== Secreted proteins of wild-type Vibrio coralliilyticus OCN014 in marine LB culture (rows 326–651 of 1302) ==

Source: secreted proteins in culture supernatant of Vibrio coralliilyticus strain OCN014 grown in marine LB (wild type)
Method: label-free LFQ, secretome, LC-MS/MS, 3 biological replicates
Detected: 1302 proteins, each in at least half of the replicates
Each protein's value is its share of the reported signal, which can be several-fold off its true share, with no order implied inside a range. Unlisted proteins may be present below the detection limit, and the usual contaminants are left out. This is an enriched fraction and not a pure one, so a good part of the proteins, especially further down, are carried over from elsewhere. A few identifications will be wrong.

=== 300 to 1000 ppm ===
UPI0004925C70
UPI0005127CA3
WP_001040192.1 – translation initiation factor IF-1
WP_004401084.1 – 50S ribosomal protein L20
WP_004745892.1 – 50S ribosomal protein L6
WP_005471060.1 – 30S ribosomal protein S3
WP_006957058.1 – FKBP-type peptidyl-prolyl cis-trans isomerase
WP_006957116.1 – transcription termination/antitermination protein NusG
WP_006957334.1 – iron donor protein CyaY
WP_006957444.1 – F0F1 ATP synthase subunit gamma
WP_006957519.1 – 5-(carboxyamino)imidazole ribonucleotide mutase
WP_006957548.1 – non-heme ferritin
WP_006957789.1 – pyridoxine 5-phosphate synthase
WP_006957943.1 – NADH:ubiquinone reductase (Na(+)-transporting) subunit F
WP_006957954.1 – YajG family lipoprotein
WP_006957968.1 – purine-nucleoside phosphorylase
WP_006957988.1 – 4-hydroxy-tetrahydrodipicolinate reductase
WP_006958022.1 – stringent starvation protein A
WP_006958028.1 – DegQ family serine endoprotease
WP_006958112.1 – RNA polymerase-binding protein DksA
WP_006958122.1 – LuxR/HapR/OpaR family quorum-sensing transcriptional regulator
WP_006958274.1 – oxidative damage protection protein
WP_006958920.1 – DUF2797 domain-containing protein
WP_006959100.1 – acetate kinase
WP_006959988.1 – lactoylglutathione lyase family protein
WP_006960216.1 – TAXI family TRAP transporter solute-binding subunit
WP_006960232.1 – Lpp/OprI family alanine-zipper lipoprotein
WP_006960509.1 – porin
WP_006961110.1 – class I poly(R)-hydroxyalkanoic acid synthase
WP_006961255.1 – M14 family metallocarboxypeptidase
WP_006962136.1 – RNA chaperone ProQ
WP_006962536.1 – 50S ribosomal protein L25
WP_006962727.1 – elongation factor P-like protein YeiP
WP_006962916.1 – type I DNA topoisomerase
WP_006962998.1 – uridine kinase
WP_006963014.1 – molybdenum cofactor biosynthesis protein B
WP_006963148.1 – UDP-N-acetylglucosamine 1-carboxyvinyltransferase
WP_006963149.1 – BolA family iron metabolism protein IbaG
WP_006963216.1 – 50S ribosomal protein L22
WP_006963227.1 – peptidylprolyl isomerase
WP_006963347.1 – cell division protein ZapB
WP_006963370.1 – DUF4910 domain-containing protein
WP_006963376.1 – 4-hydroxy-2-oxovalerate aldolase
WP_019274447.1 – tyrosine--tRNA ligase
WP_019275782.1 – CoA-acylating methylmalonate-semialdehyde dehydrogenase
WP_019276441.1 – type I methionyl aminopeptidase
WP_019276608.1 – Hsp33 family molecular chaperone HslO
WP_019277412.1 – YebC/PmpR family DNA-binding transcriptional regulator
WP_019278000.1 – phosphate acetyltransferase
WP_021456869.1 – DUF2066 domain-containing protein
WP_021458642.1 – diaminopimelate decarboxylase
WP_029236289.1 – ribosome maturation factor RimM
WP_029236336.1 – aspartate carbamoyltransferase
WP_038158723.1 – succinylglutamate desuccinylase
WP_038161519.1 – hypothetical protein
WP_038165030.1 – tryptophan--tRNA ligase
WP_038509403.1 – UDP-N-acetylmuramate:L-alanyl-gamma-D-glutamyl-meso-diaminopimelate ligase
WP_038509406.1 – thiamine ABC transporter substrate binding subunit
WP_038509469.1 – metalloprotease TldD
WP_038509479.1 – XTP/dITP diphosphatase
WP_038509598.1 – hypothetical protein
WP_038509671.1 – 3-methyl-2-oxobutanoate hydroxymethyltransferase
WP_038509749.1 – phosphoglucosamine mutase
WP_038509777.1 – FAD-dependent oxidoreductase
WP_038509779.1 – glutamate synthase large subunit
WP_038509850.1 – peroxide stress protein YaaA
WP_038509868.1 – outer membrane protein OmpK
WP_038510032.1 – cell division protein ZipA
WP_038510072.1 – porin
WP_038510084.1 – OmpA family protein
WP_038510123.1 – 3-deoxy-8-phosphooctulonate synthase
WP_038510152.1 – lactoylglutathione lyase
WP_038510516.1 – Tol-Pal system beta propeller repeat protein TolB
WP_038510519.1 – tol-pal system protein YbgF
WP_038510935.1 – carboxypeptidase M32
WP_038511279.1 – substrate-binding domain-containing protein
WP_038511468.1 – hypothetical protein
WP_038511522.1 – major capsid protein P2
WP_038511594.1 – carboxy terminal-processing peptidase
WP_038511635.1 – DUF2750 domain-containing protein
WP_038511668.1 – type VI secretion system tip protein TssI/VgrG
WP_038511684.1 – type VI secretion system ATPase TssH
WP_038511957.1 – histidine ammonia-lyase
WP_038512274.1 – 2OG-Fe dioxygenase family protein
WP_038512278.1 – thioredoxin-disulfide reductase
WP_038512456.1 – spondin domain-containing protein
WP_038512521.1 – lipid A deacylase LpxR family protein
WP_038512524.1 – MipA/OmpV family protein
WP_038512598.1 – lytic polysaccharide monooxygenase
WP_038512790.1 – ribonuclease E
WP_038512832.1 – serine--tRNA ligase
WP_038512907.1 – bifunctional methylenetetrahydrofolate dehydrogenase/methenyltetrahydrofolate cyclohydrolase FolD
WP_038513042.1 – Dyp-type peroxidase
WP_038513116.1 – 2-oxoglutarate dehydrogenase E1 component
WP_038513214.1 – histidine--tRNA ligase
WP_038513227.1 – exodeoxyribonuclease V subunit alpha
WP_038513576.1 – 3-isopropylmalate dehydrogenase
WP_038513600.1 – NADP-dependent oxidoreductase
WP_038513608.1 – alanine--tRNA ligase
WP_038513651.1 – arginine deiminase
WP_038513654.1 – phospholipid-binding protein MlaC
WP_038513672.1 – assimilatory sulfite reductase (NADPH) flavoprotein subunit
WP_038513829.1 – aspartate carbamoyltransferase regulatory subunit
WP_038513980.1 – AAC(3) family N-acetyltransferase
WP_038514061.1 – orotate phosphoribosyltransferase
WP_038514149.1 – adenosine deaminase
WP_038514170.1 – peptide deformylase
WP_038514172.1 – methionyl-tRNA formyltransferase
WP_038514198.1 – DUF2860 domain-containing protein
WP_038514209.1 – dihydroxy-acid dehydratase
WP_038514232.1 – DNA topoisomerase (ATP-hydrolyzing) subunit B
WP_038514260.1 – bifunctional UDP-N-acetylglucosamine diphosphorylase/glucosamine-1-phosphate N-acetyltransferase GlmU
WP_038514358.1 – oxygen-independent coproporphyrinogen III oxidase
WP_038514438.1 – NAD(P)H-flavin reductase
WP_038514528.1 – TonB-dependent receptor
WP_040121391.1 – exoribonuclease II
WP_040121421.1 – sugar O-acetyltransferase
WP_040121452.1 – methyltransferase
WP_040121546.1 – 3-hydroxyisobutyrate dehydrogenase
WP_040121547.1 – azurin
WP_040121552.1 – pyruvate dehydrogenase (acetyl-transferring) E1 component subunit alpha
WP_040121555.1 – HopJ type III effector protein
WP_040121567.1 – thioredoxin TrxC
WP_040121617.1 – DUF3069 domain-containing protein
WP_040121667.1 – autoinducer 2-binding periplasmic protein LuxP
WP_040121727.1 – extracellular solute-binding protein
WP_040121756.1 – dihydroorotase
WP_040121883.1 – maltoporin LamB
WP_040121922.1 – ABC transporter substrate-binding protein
WP_040122078.1 – 1,4-alpha-glucan branching protein GlgB
WP_040122504.1 – starch-binding protein
WP_052131676.1 – TIGR02646 family protein
WP_096000866.1 – peptide chain release factor 2

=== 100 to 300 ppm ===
rpmC – Large ribosomal subunit protein uL29
rpsI – Small ribosomal subunit protein uS9
UPI0005127B8C
UPI0005128B31
WP_000090472.1 – 30S ribosomal protein S18
WP_004410522.1 – cAMP-activated global transcriptional regulator CRP
WP_004745883.1 – 50S ribosomal protein L14
WP_006075338.1 – Trm112 family protein
WP_006957114.1 – 50S ribosomal protein L10
WP_006957124.1 – ribonuclease E activity regulator RraA
WP_006957135.1 – 6-phosphofructokinase
WP_006957155.1 – shikimate kinase AroK
WP_006957188.1 – 3(2),5-bisphosphate nucleotidase CysQ
WP_006957204.1 – two-component system response regulator OmpR
WP_006957227.1 – D-aminoacyl-tRNA deacylase
WP_006957411.1 – flagellar assembly lipoprotein FlgP
WP_006957416.1 – protein-glutamate O-methyltransferase
WP_006957422.1 – flagellar basal-body rod protein FlgG
WP_006957800.1 – succinate dehydrogenase assembly factor 2
WP_006957806.1 – YecA family protein
WP_006957816.1 – acetolactate synthase small subunit
WP_006957894.1 – nitrogen regulatory protein P-II
WP_006957912.1 – 30S ribosomal protein S2
WP_006958025.1 – ubiquinol-cytochrome c reductase iron-sulfur subunit
WP_006958203.1 – 50S ribosomal protein L21
WP_006958784.1 – 4-oxalocrotonate tautomerase family protein
WP_006958943.1 – tryptophan synthase subunit alpha
WP_006959046.1 – formate C-acetyltransferase
WP_006959079.1 – purine nucleoside phosphoramidase
WP_006959471.1 – YfcL family protein
WP_006959761.1 – CBS domain-containing protein
WP_006959923.1 – STAS domain-containing protein
WP_006960836.1 – enoyl-CoA hydratase
WP_006960846.1 – alpha-ketoacid dehydrogenase subunit beta
WP_006960878.1 – ketoacyl-ACP synthase III
WP_006960975.1 – hypothetical protein
WP_006960992.1 – HlyU family transcriptional regulator
WP_006961005.1 – D-alanine--D-alanine ligase
WP_006961006.1 – SPOR domain-containing protein
WP_006961299.1 – S-(hydroxymethyl)glutathione dehydrogenase/class III alcohol dehydrogenase
WP_006961328.1 – extracellular solute-binding protein
WP_006961359.1 – glutathione-dependent disulfide-bond oxidoreductase
WP_006961444.1 – serine hydroxymethyltransferase
WP_006962014.1 – DUF3581 domain-containing protein
WP_006962072.1 – tripartite tricarboxylate transporter substrate binding protein
WP_006962077.1 – type VI secretion system baseplate subunit TssK
WP_006962135.1 – GAF domain-containing protein
WP_006962779.1 – ATP phosphoribosyltransferase
WP_006963101.1 – peptide chain release factor 1
WP_006963105.1 – ribose-phosphate pyrophosphokinase
WP_006963135.1 – aspartate carbamoyltransferase regulatory subunit
WP_006963138.1 – transcriptional regulator ArgR
WP_006963145.1 – ribonuclease E inhibitor RraB
WP_006963190.1 – chemotaxis protein CheX
WP_006963222.1 – amidohydrolase
WP_006963257.1 – aspartate carbamoyltransferase
WP_006963300.1 – serine O-acetyltransferase
WP_006963409.1 – YicC family protein
WP_019273987.1 – branched-chain-amino-acid transaminase
WP_019274129.1 – tRNA preQ1(34) S-adenosylmethionine ribosyltransferase-isomerase QueA
WP_019275577.1 – succinate dehydrogenase flavoprotein subunit
WP_019275648.1 – homogentisate 1,2-dioxygenase
WP_019275649.1 – 4-hydroxyphenylpyruvate dioxygenase
WP_019276071.1 – hypothetical protein
WP_019276452.1 – acyl-ACP--UDP-N-acetylglucosamine O-acyltransferase
WP_019276788.1 – phosphoribulokinase
WP_019276844.1 – 23S rRNA pseudouridine(1911/1915/1917) synthase RluD
WP_019276935.1 – 3-deoxy-7-phosphoheptulonate synthase
WP_019277137.1 – arsenate reductase (glutaredoxin)
WP_019277505.1 – GatB/YqeY domain-containing protein
WP_019277700.1 – type VI secretion system baseplate subunit TssK
WP_019277834.1 – amidophosphoribosyltransferase
WP_019277848.1 – chemotaxis response regulator CheY
WP_019277901.1 – outer membrane lipoprotein chaperone LolA
WP_019278010.1 – NAD(P)/FAD-dependent oxidoreductase
WP_021455353.1 – DUF4150 domain-containing protein
WP_021455366.1 – Dabb family protein
WP_021456079.1 – YtfJ family protein
WP_021456088.1 – metalloprotease PmbA
WP_021456408.1 – sigma factor-binding protein Crl
WP_021456564.1 – phosphoribosylglycinamide formyltransferase
WP_021457477.1 – cytidine deaminase
WP_021457724.1 – cytochrome c5 family protein
WP_021458651.1 – oxygen-dependent coproporphyrinogen oxidase
WP_031343405.1 – recombinase RecA
WP_038156109.1 – bifunctional acetaldehyde-CoA/alcohol dehydrogenase
WP_038156541.1 – molecular chaperone DnaJ
WP_038160438.1 – 4-alpha-glucanotransferase
WP_038161412.1 – glycerol-3-phosphate dehydrogenase
WP_038162104.1 – DUF1244 domain-containing protein
WP_038163427.1 – tRNA pseudouridine(55) synthase TruB
WP_038163705.1 – thymidylate synthase
WP_038509293.1 – phosphoglycolate phosphatase
WP_038509400.1 – inorganic diphosphatase
WP_038509419.1 – alanine--glyoxylate aminotransferase family protein
WP_038509536.1 – methionine adenosyltransferase
WP_038509698.1 – phosphoglucomutase/phosphomannomutase family protein
WP_038509829.1 – preprotein translocase subunit SecA
WP_038509832.1 – 8-oxo-dGTP diphosphatase MutT
WP_038509835.1 – glutamine-hydrolyzing carbamoyl-phosphate synthase small subunit
WP_038509942.1 – outer membrane protein assembly factor BamA
WP_038510038.1 – co-chaperone YbbN
WP_038510075.1 – DUF2057 domain-containing protein
WP_038510107.1 – redox-regulated ATPase YchF
WP_038510392.1 – D-hexose-6-phosphate mutarotase
WP_038510458.1 – ATP-dependent zinc protease
WP_038510465.1 – aspartate--tRNA ligase
WP_038510544.1 – mannose-6-phosphate isomerase, class I
WP_038510581.1 – exodeoxyribonuclease III
WP_038510692.1 – cystathionine beta-lyase
WP_038510706.1 – ABC transporter substrate-binding protein
WP_038510855.1 – inositol 2-dehydrogenase
WP_038511013.1 – DNRLRE domain-containing protein
WP_038511042.1 – GntR family transcriptional regulator
WP_038511331.1 – peptidoglycan DD-metalloendopeptidase family protein
WP_038511360.1 – formate dehydrogenase subunit alpha
WP_038511657.1 – 2-methylcitrate synthase
WP_038511967.1 – OmpA family protein
WP_038511974.1 – fumarylacetoacetate hydrolase family protein
WP_038512167.1 – DUF2947 domain-containing protein
WP_038512204.1 – aspartate/tyrosine/aromatic aminotransferase
WP_038512311.1 – bifunctional indole-3-glycerol-phosphate synthase TrpC/phosphoribosylanthranilate isomerase TrpF
WP_038512407.1 – methyl-accepting chemotaxis protein
WP_038512413.1 – hypothetical protein
WP_038512507.1 – hypothetical protein
WP_038512527.1 – 3-deoxy-manno-octulosonate cytidylyltransferase
WP_038512628.1 – oligopeptidase B
WP_038512672.1 – hypothetical protein
WP_038512724.1 – adenosine deaminase
WP_038512850.1 – ABC transporter substrate-binding protein
WP_038512857.1 – tRNA isopentenyl-2-thiomethyl-A-37 hydroxylase MiaE
WP_038512876.1 – endopeptidase La
WP_038512882.1 – TRAP transporter substrate-binding protein
WP_038512914.1 – NAD(P)H nitroreductase
WP_038512952.1 – chemotaxis response regulator protein-glutamate methylesterase
WP_038512962.1 – phosphohistidine phosphatase SixA
WP_038512980.1 – zinc ABC transporter substrate-binding protein ZnuA
WP_038513118.1 – Nif3-like dinuclear metal center hexameric protein
WP_038513124.1 – replication initiation negative regulator SeqA
WP_038513127.1 – alpha/beta fold hydrolase
WP_038513143.1 – TraB/GumN family protein
WP_038513270.1 – DUF1904 domain-containing protein
WP_038513281.1 – 2,3,4,5-tetrahydropyridine-2,6-dicarboxylate N-succinyltransferase
WP_038513399.1 – prephenate dehydratase
WP_038513502.1 – general secretion pathway protein GspB
WP_038513541.1 – tRNA-modifying protein YgfZ
WP_038513574.1 – 2-isopropylmalate synthase
WP_038513670.1 – assimilatory sulfite reductase (NADPH) hemoprotein subunit
WP_038513673.1 – tRNA dihydrouridine(20/20a) synthase DusA
WP_038513802.1 – hypothetical protein
WP_038513928.1 – O-succinylhomoserine (thiol)-lyase
WP_038514007.1 – UDP-N-acetylglucosamine 4,6-dehydratase (inverting)
WP_038514010.1 – ADP-glyceromanno-heptose 6-epimerase
WP_038514069.1 – filamentous hemagglutinin N-terminal domain-containing protein
WP_038514153.1 – gamma carbonic anhydrase family protein
WP_038514158.1 – shikimate dehydrogenase
WP_038514175.1 – 16S rRNA (cytosine(967)-C(5))-methyltransferase RsmB
WP_038514258.1 – F0F1 ATP synthase subunit delta
WP_038514347.1 – DNA polymerase I
WP_038514404.1 – gamma-glutamyltransferase
WP_038514449.1 – hydroxymethylbilane synthase
WP_038514562.1 – alpha/beta fold hydrolase
WP_040121231.1 – YdcF family protein
WP_040121259.1 – alpha/beta fold hydrolase
WP_040121272.1 – phospho-sugar mutase
WP_040121282.1 – 3-deoxy-7-phosphoheptulonate synthase AroG
WP_040121290.1 – UDP-N-acetyl-D-mannosamine dehydrogenase VpsB
WP_040121318.1 – YaeQ family protein
WP_040121456.1 – cupin domain-containing protein
WP_040121495.1 – low-specificity L-threonine aldolase
WP_040121544.1 – acyl-CoA dehydrogenase family protein
WP_040121573.1 – lytic polysaccharide monooxygenase
WP_040121669.1 – YceH family protein
WP_040121683.1 – FAD-dependent oxidoreductase
WP_040121736.1 – choline ABC transporter substrate-binding protein
WP_040121739.1 – hypothetical protein
WP_040121818.1 – hypothetical protein
WP_040121882.1 – MalM family protein
WP_040121924.1 – ABC transporter substrate-binding protein
WP_040121956.1 – NAD(P)/FAD-dependent oxidoreductase
WP_040121996.1 – ABC transporter substrate-binding protein
WP_040122030.1 – EthD domain-containing protein
WP_040122120.1 – hypothetical protein
WP_040122283.1 – tryptophanase
WP_040122300.1 – collagenase
WP_040122301.1 – sphingomyelin phosphodiesterase
WP_040122305.1 – transporter substrate-binding domain-containing protein
WP_040122540.1 – conjugative transfer relaxase/helicase TraI
WP_144397568.1 – hypothetical protein
WP_144397626.1 – hypothetical protein
WP_235284644.1 – hypothetical protein
WP_235284703.1 – non-ribosomal peptide synthetase
WP_235284721.1 – glycoside hydrolase family 18 protein